Kmt5b (Histone-lysine N-methyltransferase KMT5B), Mus musculus [Q3U8K7]

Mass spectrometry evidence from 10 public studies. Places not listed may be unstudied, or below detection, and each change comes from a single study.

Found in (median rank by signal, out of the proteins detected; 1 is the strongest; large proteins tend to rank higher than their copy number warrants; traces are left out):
* naive CD4+ T cells  no. 2800 of 4500 (1 study)
* microglia  no. 4200 of 7400 (1 study)
* posterior presomitic mesoderm  no. 4400 of 7800 (1 study)
* somites  no. 4600 of 7800 (1 study)
* anterior presomitic mesoderm  no. 4600 of 7800 (1 study)
* MutuDC cells  no. 4200 of 6400 (1 study)
* spinal cord macrophages  no. 5000 of 8400 (1 study)

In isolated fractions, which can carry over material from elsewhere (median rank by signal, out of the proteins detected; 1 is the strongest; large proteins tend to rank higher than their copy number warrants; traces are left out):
* embryonic stem cells, chromatin  no. 1900 of 7900 (1 study)

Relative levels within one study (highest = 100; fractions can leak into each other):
* fractions of neural stem cells: nucleus 100, whole 43

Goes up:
* wild-type C. rodentium-attached cells (6 dpi) vs uninfected, in EpCAM+ colonic epithelial cells sorted from distal colon of C57BL/6 mice: 1.4x (n=3)
* osmotic stress (sucrose 450 mosm/L, 24 h) vs control medium, both mock transfected, in mouse embryonic fibroblast (MEF) cells: 2.5x (n=5)

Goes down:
* activated vs naive, in primary B cells from mouse lymph nodes: 7.8x (n=3)
* anti-CD40 (40 h) vs naive, in B cells purified from lymph nodes of adult C57BL/6 mice: 2.7x (n=3)
* anti-IgM + anti-CD40 (40 h) vs naive, in B cells purified from lymph nodes of adult C57BL/6 mice: quantified only in naive (n=3)
* anti-IgM + anti-CD40 + IL-4 (40 h) vs naive, in B cells purified from lymph nodes of adult C57BL/6 mice: 2.1x (n=3)
* anti-IgM + IL-4 (40 h) vs naive, in B cells purified from lymph nodes of adult C57BL/6 mice: 1.7x (n=3)
* CD3/CD28 stimulation for 48 h vs not stimulated, Foxk1 knockout, in CD8+ T cells from wild-type mice: 2.3x (n=4)

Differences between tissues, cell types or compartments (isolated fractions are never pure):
* nucleus vs whole cell input, in mouse neural stem cells: 2.3x higher (n=4)